Zymomonas mobilis ribH 6,7-dimethyl-8-ribityllumazine synthase

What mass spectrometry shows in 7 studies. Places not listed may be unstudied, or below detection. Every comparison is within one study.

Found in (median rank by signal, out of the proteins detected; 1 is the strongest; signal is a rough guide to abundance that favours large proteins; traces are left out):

cultured cells: no. 580 of 1500 (7 studies, 460 to 800)

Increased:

Zymomonas mobilis ZM4 cultures grown anaerobically | 50% hydrolysate vs minimal medium | 1.9x (n=3)
Zymomonas mobilis ZM4 cultures grown anaerobically | 100% hydrolysate vs minimal medium | 1.7x (n=3)